CELE_F56D5.3 – NADH:flavin oxidoreductase/NADH oxidase N-terminal domain-containing protein, Caenorhabditis elegans

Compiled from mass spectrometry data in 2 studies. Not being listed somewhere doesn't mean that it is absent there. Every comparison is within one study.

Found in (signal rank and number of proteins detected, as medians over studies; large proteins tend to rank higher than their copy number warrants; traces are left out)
* young adult  no. 1900 of 5400 (1 study)
* whole animal  no. 2200 of 6000 (1 study)

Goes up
* cisplatin (300 ug/ml, 6 h) vs untreated, in 1-day-old adult Caenorhabditis elegans wild-type worms: 1.9-fold (n=4)
* cisplatin (300 ug/ml, 6 h) vs untreated, in sek-1 mutants, in 1-day-old adult Caenorhabditis elegans sek-1 mutant worms: 1.4-fold (n=4)